**Uncharacterized protein (PTRHD1), Cavia porcellus**

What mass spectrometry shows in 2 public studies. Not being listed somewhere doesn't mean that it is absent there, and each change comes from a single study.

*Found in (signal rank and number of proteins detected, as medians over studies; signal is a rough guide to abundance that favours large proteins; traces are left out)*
retina [#2600 of 6600 (1 study)]
choroid [#3800 of 6700 (1 study)]
sclera [#4300 of 6100 (1 study)]

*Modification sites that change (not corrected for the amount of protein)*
S151 phosphorylation (XP_003473202.2): left ventricle free wall of guinea pig hearts; aortic constriction plus isoproterenol heart failure vs sham control: 1.5x lower (n=4)